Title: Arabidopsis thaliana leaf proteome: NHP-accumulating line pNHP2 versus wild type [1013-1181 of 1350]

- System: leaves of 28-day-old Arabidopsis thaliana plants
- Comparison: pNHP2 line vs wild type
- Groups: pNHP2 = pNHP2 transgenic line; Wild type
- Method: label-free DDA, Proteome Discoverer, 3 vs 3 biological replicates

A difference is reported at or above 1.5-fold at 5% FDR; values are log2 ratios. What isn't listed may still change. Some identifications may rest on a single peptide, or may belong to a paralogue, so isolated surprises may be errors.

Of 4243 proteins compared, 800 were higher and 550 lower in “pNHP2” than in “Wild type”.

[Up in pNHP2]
ATP synthase subunit gamma, mitochondrial (ATPC) [Q96250]: +0.9, q=0.0009; ERAD-associated E3 ubiquitin-protein ligase component HRD3A (HRD3A) [Q9LM25]: +0.9, q=0.03; Acireductone dioxygenase 3 (ARD3) [Q8W108]: +0.9, q=0.003; Alpha/beta-Hydrolases superfamily protein (At5g20060) [AT5G20060]: +0.9, q=0.006; ARM repeat superfamily protein (At3g15180) [AT3G15180]: +0.9, q=0.008; MA3 DOMAIN-CONTAINING TRANSLATION REGULATORY FACTOR 3 (MRF3) [Q8W4Q4]: +0.9, q=0.001; Probable hydroxyacylglutathione hydrolase 2, chloroplastic (GLX2-4) [Q8LDW8]: +0.9, q=0.005; KH domain-containing protein (At1g33680) [AT1G33680]: +0.9, q=0.04; Folate synthesis bifunctional protein (CytHPPK/DHPS) [Q1ENB6]: +0.9, q=0.002; Flotillin-like protein 1 (FLOT1) [Q501E6]: +0.9, q=0.0008.
Mitochondrial import receptor subunit TOM20-2 (TOM20-2) [P82873]: +0.9, q=0.04; Trafficking protein particle complex subunit (At5g58030) [AT5G58030]: +0.9, q=0.0006; Phytyl ester synthase 2, chloroplastic (PES2) [Q9LW26]: +0.9, q=0.01; Glutamate dehydrogenase 1 (GDH1) [Q43314]: +0.9, q=0.0005; UDP-glucose:glycoprotein glucosyltransferase (UGGT) [Q0WL80]: +0.9, q=0.0006; AT2G26740: +0.9, q=0.001; PLAC8 family protein (At4g23470) [AT4G23470]: +0.9, q=0.002; Coatomer subunit gamma (At4g34450) [Q0WW26]: +0.9, q=0.0005; Aldehyde dehydrogenase family 2 member C4 (ALDH2C4) [Q56YU0]: +0.9, q=0.0005; Glutathione gamma-glutamylcysteinyltransferase 1 (PCS1) [Q9S7Z3]: +0.9, q=0.0007.
BEL1-like homeodomain protein 1 (BLH1) [Q9SJ56]: +0.9, q=0.006; Vacuolar protein sorting-associated protein 36 (VPS36) [Q9FF81]: +0.9, q=0.004; Alpha-galactosidase 2 (AGAL2) [Q8RX86]: +0.9, q=0.0005; Mitogen-activated protein kinase 6 (MPK6) [Q39026]: +0.9, q=0.0005; Serine/threonine-protein kinase BSK1 (BSK1) [Q944A7]: +0.9, q=0.0005; Acyl-coenzyme A oxidase 3, peroxisomal (ACX3) [P0CZ23]: +0.9, q=0.0007; Alanine aminotransferase 2, mitochondrial (ALAAT2) [Q9LDV4]: +0.9, q=0.0006; Large ribosomal subunit protein uL18z (RPL5A) [Q8LBI1]: +0.9, q=0.0009; Alba DNA/RNA-binding protein (AT1G20220): +0.9, q=0.003; Acetyl-coenzyme A synthetase, chloroplastic/glyoxysomal (ACS) [B9DGD6]: +0.9, q=0.001.
Zinc finger CCCH domain-containing protein 24 (At2g28450) [Q8L7S3]: +0.9, q=0.002; COP9 signalosome complex subunit 7 (CSN7) [Q94JU3]: +0.9, q=0.002; Isocitrate dehydrogenase [NAD] regulatory subunit 2, mitochondrial (IDH2) [P93032]: +0.9, q=0.001; Polygalacturonase inhibitor 2 (PGIP2) [Q9M5J8]: +0.9, q=0.03; Monodehydroascorbate reductase 2 (MDAR2) [Q93WJ8]: +0.9, q=0.0005; P-loop containing nucleoside triphosphate hydrolases superfamily protein (At2g18770) [AT2G18770]: +0.9, q=0.007; Berberine bridge enzyme-like 19 (At4g20830) [Q9SVG4]: +0.9, q=0.0006; Lectin-like protein LEC (LEC) [Q9LJR2]: +0.9, q=0.002; UDP-N-acetylglucosamine diphosphorylase 1 (GLCNAC1PUT1) [Q940S3]: +0.9, q=0.02; PRA1 family protein D (PRA1D) [P93829]: +0.9, q=0.01.
Alpha/beta-Hydrolases superfamily protein (AT3G23570): +0.9, q=0.02; Small ribosomal subunit protein bS16m/bS16c (RPS16-2) [Q9LTS6]: +0.9, q=0.02; ATP-dependent zinc metalloprotease FTSH 3, mitochondrial (FTSH3) [Q84WU8]: +0.9, q=0.003; 3-isopropylmalate dehydratase small subunit 3 (SSU3) [Q9LYT7]: +0.9, q=0.001; Long chain acyl-CoA synthetase 7, peroxisomal (LACS7) [Q8LKS5]: +0.9, q=0.009; Alpha-galactosidase 3 (AGAL3) [Q8VXZ7]: +0.9, q=0.0005; Sugar transport protein 4 (STP4) [Q39228]: +0.9, q=0.04; Leucine-rich repeat receptor protein kinase HPCA1 (HPCA1) [Q8GZ99]: +0.9, q=0.002; Mannosyl-oligosaccharide 1,2-alpha-mannosidase MNS2 (MNS2) [Q8H116]: +0.9, q=0.002; Indole-3-glycerol phosphate synthase, chloroplastic (IGPS) [P49572]: +0.9, q=0.02.
Protein SGT1 homolog B (SGT1B) [Q9SUT5]: +0.9, q=0.0009; Tripeptidyl-peptidase 2 (TPP2) [F4JVN6]: +0.9, q=0.0006; Protein disulfide-isomerase like 2-1 (PDIL2-1) [O22263]: +0.9, q=0.0007; Conserved oligomeric Golgi complex subunit 3 (COG3) [F4HQ84]: +0.9, q=0.006; Vacuolar sorting protein 18 (VPS18) [F4IDS7]: +0.9, q=0.02; Nuclear transport factor 2 (NTF2) family protein (At5g04830) [AT5G04830]: +0.9, q=0.002; soluble epoxide hydrolase (At3g51000) [AT3G51000]: +0.9, q=0.0005; Metacaspase-1 (AMC1) [Q7XJE6]: +0.9, q=0.007; Coatomer subunit alpha-2 (At2g21390) [Q9SJT9]: +0.9, q=0.001; Disease resistance protein RLM3 (RLM3) [Q9FT77]: +0.9, q=0.001.
Disease resistance RPP13-like protein 4 (RPP13L4) [Q38834]: +0.9, q=0.002; Guanosine deaminase (GSDA) [Q94BU8]: +0.9, q=0.004; UDP-glycosyltransferase 85A2 (UGT85A2) [Q9ZWJ3]: +0.9, q=0.01; Inositol-1,4,5-trisphosphate 5-phosphatase (AT5G54870): +0.9, q=0.008; DEAD-box ATP-dependent RNA helicase 35 (RH35) [Q9LU46]: +0.9, q=0.02; Vesicle-associated protein 1-1 (PVA11) [Q8VZ95]: +0.9, q=0.01; Pre-mRNA-processing factor 19 homolog 1 (PRP19A) [Q94BR4]: +0.9, q=0.01; Protein MAEA homolog (MAEA) [Q9M2V9]: +0.9, q=0.002; Uncharacterized protein At1g53645 (At1g53645) [AT1G53645]: +0.9, q=0.002; Exocyst complex component SEC8 (SEC8) [Q93YU5]: +0.9, q=0.003.
ATP-dependent DNA helicase 2 subunit KU80 (KU80) [Q9FQ09]: +0.8, q=0.006; Acetamidase/Formamidase family protein (At4g37560) [AT4G37560]: +0.8, q=0.0009; COP1-interactive protein 1 (CIP1) [F4JZY1]: +0.8, q=0.009; H/ACA ribonucleoprotein complex subunit 4 (CBF5) [Q9LD90]: +0.8, q=0.01; Transmembrane emp24 domain-containing protein p24beta2 (At3g07680) [Q9S7M9]: +0.8, q=0.005; Eukaryotic translation initiation factor 4B2 (EIF4B2) [Q9SAD7]: +0.8, q=0.001; Glutamine synthetase cytosolic isozyme 1-2 (GLN1-2) [Q8LCE1]: +0.8, q=0.0008; Coatomer subunit alpha-1 (At1g62020) [Q94A40]: +0.8, q=0.001; Enoyl reductase (ER) domain-containing protein (At4g21580) [AT4G21580]: +0.8, q=0.0006; Apoptosis inhibitory protein 5 (API5) (At2g34040) [AT2G34040]: +0.8, q=0.0007.
Uncharacterized protein At4g15545 (At4g15545) [Q93W28]: +0.8, q=0.0005; Putative acetyl-CoA carboxylase biotin-containing subunit (AT3G15690): +0.8, q=0.03; Nicotinate phosphoribosyltransferase 2 (NAPRT2) [Q84WV8]: +0.8, q=0.004; unknown protein (At5g58100) [AT5G58100]: +0.8, q=0.006; UDP-arabinopyranose mutase 2 (RGP2) [Q9LFW1]: +0.8, q=0.001.

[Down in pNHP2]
Homocysteine S-methyltransferase 2 (HMT-2) [Q9M1W4]: -0.6, q=0.004; Subtilisin-like protease SBT3.13 (SBT3.13) [Q8GUK4]: -0.6, q=0.001; Probable thionin-2.4 (At1g66100) [Q9C8D6]: -0.6, q=0.006; Glycine dehydrogenase (decarboxylating) 1, mitochondrial (GLDP1) [Q94B78]: -0.6, q=0.0004; Leucine-rich repeat extensin-like protein 4 (LRX4) [Q9LHF1]: -0.6, q=0.005; L-ascorbate peroxidase T, chloroplastic (APXT) [Q42593]: -0.6, q=0.0007; DNA repair protein recA homolog 1, chloroplastic (RECA) [Q39199]: -0.6, q=0.0008; Heme A synthase COX15 (COX15) [Q9FKT8]: -0.6, q=0.001; Probable membrane metalloprotease ARASP2, chloroplastic (ARASP2) [O23053]: -0.6, q=0.002; Thioredoxin family protein (AT5G03880): -0.6, q=0.0003; 12-oxophytodienoate reductase 1 (OPR1) [Q8LAH7]: -0.6, q=0.001; Fructose-bisphosphate aldolase 2, chloroplastic (FBA2) [Q944G9]: -0.6, q=0.0003; Membrane metalloprotease ARASP, chloroplastic (ARASP) [O80885]: -0.6, q=0.0006; Protein kinase superfamily protein (At5g16810) [AT5G16810]: -0.6, q=0.02; Uncharacterized protein (At1g18060) [AT1G18060]: -0.6, q=0.0005; At1g44820 (At1g44820) [AT1G44820]: -0.6, q=0.03; Disease resistance protein (TIR-NBS-LRR class) family (At2g17060) [AT2G17060]: -0.6, q=0.007; BIIDXI-like protein At5g11420 (At5g11420) [Q9LYE7]: -0.6, q=0.0008; Tryptophan--tRNA ligase, chloroplastic/mitochondrial (OVA4) [Q8RXE9]: -0.6, q=0.009; Acyl-CoA-binding domain-containing protein 6 (ACBP6) [P57752]: -0.6, q=0.003; Probable protein phosphatase 2C 62 (At4g33500) [Q93V88]: -0.6, q=0.003; Photosystem II 22 kDa protein, chloroplastic (PSBS) [Q9XF91]: -0.6, q=0.0005; Dihydrolipoyllysine-residue acetyltransferase component 4 of pyruvate dehydrogenase complex, chloroplastic (LTA2) [Q9SQI8]: -0.6, q=0.0005; Glutamyl-tRNA(Gln) amidotransferase subunit C, chloroplastic/mitochondrial (GATC) [F4JV80]: -0.6, q=0.0003; Nuclease HARBI1-like protein (At5g35695) [AT5G35695]: -0.6, q=0.002.
Dihydrolipoyllysine-residue acetyltransferase component 5 of pyruvate dehydrogenase complex, chloroplastic (EMB3003) [Q9C8P0]: -0.6, q=0.001; Phytoene synthase 1, chloroplastic (PSY1) [P37271]: -0.6, q=0.003; Thylakoid lumenal 17.4 kDa protein, chloroplastic (TL17) [P81760]: -0.6, q=0.0004; Acylphosphatase (At5g03370) [AT5G03370]: -0.6, q=0.002; AP-2 complex subunit mu (AP2M) [O23140]: -0.6, q=0.04; Wiskott-aldrich syndrome family protein, putative (DUF1118) (AT5G08050): -0.6, q=0.0008; Cytochrome b6-f complex iron-sulfur subunit, chloroplastic (petC) [Q9ZR03]: -0.6, q=0.0005; Iron-sulfur assembly protein IscA, chloroplastic (ISCA) [Q9XIK3]: -0.6, q=0.004; IAA-amino acid hydrolase ILR1-like 1 (ILL1) [P54969]: -0.6, q=0.02; Iron-sulfur assembly protein IscA-like 1, mitochondrial (At2g16710) [Q8LBM4]: -0.6, q=0.003; Cysteine synthase, chloroplastic/chromoplastic (OASB) [P47999]: -0.6, q=0.0004; Ferredoxin-thioredoxin reductase subunit A2, chloroplastic (FTRA2) [Q8LBP6]: -0.6, q=0.009; Probable pterin-4-alpha-carbinolamine dehydratase, chloroplastic (ATP1) [Q9LU63]: -0.6, q=0.0007; AT1G60000 protein (At1g60000) [AT1G60000]: -0.6, q=0.001; 2-isopropylmalate synthase 1, chloroplastic (IPMS1) [Q9LPR4]: -0.6, q=0.001; Acetyl-coenzyme A carboxylase carboxyl transferase subunit beta, chloroplastic (accD) [P56765]: -0.6, q=0.0003; Photosystem I reaction center subunit IV A, chloroplastic (PSAE1) [Q9S831]: -0.6, q=0.0005; Photosystem I reaction center subunit V, chloroplastic (PSAG) [Q9S7N7]: -0.6, q=0.002; fructose-bisphosphatase (At5g64380) [AT5G64380]: -0.6, q=0.003; Small ribosomal subunit protein uS19c (rps19) [P56808]: -0.6, q=0.003; RNA-binding (RRM/RBD/RNP motifs) family protein (At1g01080) [AT1G01080]: -0.6, q=0.0008; (DL)-glycerol-3-phosphatase 2 (GPP2) [Q8VZP1]: -0.6, q=0.002; Plastidial pyruvate kinase 2 (PKP2) [Q9FLW9]: -0.6, q=0.005; ATP phosphoribosyltransferase 2, chloroplastic (HISN1B) [Q8GSJ1]: -0.6, q=0.0009; Light-regulated protein 1, chloroplastic (LIR1) [Q96500]: -0.6, q=0.002.
Transmembrane protein (AT3G56010): -0.6, q=0.05; AT3G53990: -0.6, q=0.001; Copper-transporting ATPase PAA2, chloroplastic (PAA2) [B9DFX7]: -0.6, q=0.008; RNA-binding protein CP33, chloroplastic (CP33) [Q39061]: -0.6, q=0.0007; Thylakoid lumenal 16.5 kDa protein, chloroplastic (At4g02530) [O22773]: -0.6, q=0.0008; Large ribosomal subunit protein bL20c (rpl20) [P56794]: -0.6, q=0.0005; AT3G61540: -0.6, q=0.005; Glutamate decarboxylase 2 (GAD2) [Q42472]: -0.6, q=0.0005; Glucose-1-phosphate adenylyltransferase small subunit, chloroplastic (APS1) [P55228]: -0.6, q=0.0005; Peptidyl-prolyl cis-trans isomerase FKBP19, chloroplastic (FKBP19) [Q9LYR5]: -0.6, q=0.0005; Histone deacetylase HDT2 (HDT2) [Q56WH4]: -0.6, q=0.02; Photosystem II stability/assembly factor HCF136, chloroplastic (HCF136) [O82660]: -0.6, q=0.0007; Thylakoid lumenal 15.0 kDa protein 2, chloroplastic (At5g52970) [Q9LVV5]: -0.6, q=0.002; AT3g27050/MOJ10_14 (At3g27050) [AT3G27050]: -0.6, q=0.01; Rieske (2Fe-2S) domain-containing protein (At1g71500) [AT1G71500]: -0.6, q=0.0004; NAD(P)-linked oxidoreductase superfamily protein (At1g04420) [AT1G04420]: -0.6, q=0.001; Sedoheptulose-1,7-bisphosphatase, chloroplastic (At3g55800) [P46283]: -0.6, q=0.0009; Protein BUNDLE SHEATH DEFECTIVE 2, chloroplastic (BSD2) [Q9SN73]: -0.6, q=0.008; Oxygen-evolving enhancer protein 3-1, chloroplastic (PSBQ1) [Q9XFT3]: -0.6, q=0.0005; (thale cress) hypothetical protein (At5g24165) [AT5G24165]: -0.6, q=0.001; ATP-dependent zinc metalloprotease FTSH 5, chloroplastic (FTSH5) [Q9FH02]: -0.6, q=0.003; Protein CHLORORESPIRATORY REDUCTION 41, chloroplastic (CRR41) [Q9C685]: -0.6, q=0.002; Plant cysteine oxidase 3 (PCO3) [Q1G3U6]: -0.6, q=0.03; GrpE protein homolog (AT5G17710): -0.6, q=0.0006; Phosphoglucan phosphatase LSF1, chloroplastic (LSF1) [F4J117]: -0.6, q=0.0008.
UTP--glucose-1-phosphate uridylyltransferase 2 (UGP2) [Q9M9P3]: -0.6, q=0.0006; Thioredoxin-like protein AAED1, chloroplastic (At2g37240) [Q9ZUU2]: -0.6, q=0.03; Tetraspanin-18 (TOM2AH2) [Q93XY5]: -0.6, q=0.01; ATP-dependent Clp protease proteolytic subunit-related protein 3, chloroplastic (CLPR3) [Q8L770]: -0.6, q=0.0005; Plastidal glycolate/glycerate translocator 1, chloroplastic (PLGG1) [Q9FVQ4]: -0.6, q=0.05; Probable phosphoglucomutase, cytoplasmic 1 (At1g23190) [O49299]: -0.6, q=0.0005; K(+) efflux antiporter 1, chloroplastic (KEA1) [Q9ZTZ7]: -0.6, q=0.004; Disease resistance protein (TIR-NBS-LRR class) family (At4g36150) [AT4G36150]: -0.6, q=0.002; Ribulose bisphosphate carboxylase/oxygenase activase, chloroplastic (RCA) [P10896]: -0.6, q=0.0003.